Lipocalin-type prostaglandin D synthase-like protein (ptgdsb.1) in Danio rerio

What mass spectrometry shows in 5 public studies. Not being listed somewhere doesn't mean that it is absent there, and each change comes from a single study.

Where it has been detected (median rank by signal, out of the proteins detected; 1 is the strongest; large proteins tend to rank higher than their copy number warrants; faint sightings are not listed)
* eye [#630 of 2700 (1 study)]
* atrium [#1100 of 5300 (1 study)]
* sperm [#1700 of 4700 (1 study)]
* endothelial cells [#1200 of 2000 (1 study)]
* ventricle [#2200 of 5000 (1 study)]
* embryo [#2000 of 3800 (1 study)]